Proteins in extracellular vesicles released by Candida parapsilosis CDC 317 biofilms

Candida parapsilosis is a non-albicans yeast that causes candidiasis and forms biofilms on surfaces. Biofilms were grown for 48 hours at 37 °C in RPMI medium in rotating culture bottles. Extracellular vesicles, lipid-bilayer particles that fungi release and that can carry cell wall enzymes and other cargo, were recovered from the pooled culture supernatant by concentration, filtration and ultracentrifugation, then lysed and digested for mass spectrometry.

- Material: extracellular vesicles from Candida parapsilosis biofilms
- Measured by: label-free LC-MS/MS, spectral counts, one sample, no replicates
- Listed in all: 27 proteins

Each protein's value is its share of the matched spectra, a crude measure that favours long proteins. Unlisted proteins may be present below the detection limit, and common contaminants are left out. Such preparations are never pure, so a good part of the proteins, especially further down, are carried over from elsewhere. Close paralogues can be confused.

gene_name	protein_name	share (%)
MP65	Uncharacterized protein	7.1
CPAR2_809000	Ubiquitin-like domain-containing protein	6.4
CPAR2_807950	MARVEL domain-containing protein	5.8
CPAR2_301150	Uncharacterized protein	5.1
CPAR2_201570	Actin	5.1
CPAR2_500500	Opaque-phase-specific protein OP4	5.1
CPAR2_107330	Opaque-phase-specific protein OP4	5.1
YWP1	Uncharacterized protein	4.5
CPAR2_106500	Uncharacterized protein	4.5
ECM33	Receptor L-domain domain-containing protein	4.5
PMA1	Plasma membrane ATPase	4.5
CPAR2_207060	Elongation factor 1-alpha	3.8
PHR1	1,3-beta-glucanosyltransferase	2.6
CPAR2_405910	Protein BIG1	2.6
CPAR2_801850	Opaque-phase-specific protein OP4	2.6
BGL2	glucan 1,3-beta-glucosidase	1.9
CPAR2_107020	Histone H4	1.9
LIP2	Lipase	1.9
PGA30	Uncharacterized protein	1.9
PGA4	1,3-beta-glucanosyltransferase	1.9
CPAR2_500170	Uncharacterized protein	1.9
CPAR2_202950	Uncharacterized protein	1.9
CPAR2_213780	Endoplasmic reticulum chaperone BIP	1.9
CPAR2_200500	Uncharacterized protein	1.9
PIR1	Cell wall mannoprotein PIR1-like C-terminal domain-containing protein	1.9
CPAR2_108490	FAS1 domain-containing protein	1.9
CPAR2_808670	Glyceraldehyde-3-phosphate dehydrogenase	1.9

Mp65, a surface mannoprotein, has the largest share, followed by a ubiquitin-like domain protein and a MARVEL-domain protein. Further down are several cell wall proteins: Ywp1, the GPI-anchored Ecm33, and the glucan-remodelling enzymes Phr1, Bgl2 and Pga4. The plasma membrane proton pump Pma1 and cytosolic proteins such as actin, elongation factor 1-alpha and glyceraldehyde-3-phosphate dehydrogenase also appear. Values are each protein's percentage share of the spectra, not absolute amounts, and the number of replicates is unknown. A relatively small number of proteins was identified, and some cell wall proteins may have been shed from the biofilm matrix and co-purified with the vesicles.